== PA14_72320, Putative spore maturation protein, Pseudomonas aeruginosa ==

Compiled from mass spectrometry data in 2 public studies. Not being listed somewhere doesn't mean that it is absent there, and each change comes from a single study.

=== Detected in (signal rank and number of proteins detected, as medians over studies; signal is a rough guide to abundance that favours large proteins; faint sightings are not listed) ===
  cultured cells; no. 3000 of 4400 (1 study)

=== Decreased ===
  6 h vs 1 h of growth — Pseudomonas aeruginosa PA14 liquid cultures — 3.5× (n=4)
  10 h vs 1 h of growth — Pseudomonas aeruginosa PA14 liquid cultures — 3.9× (n=4)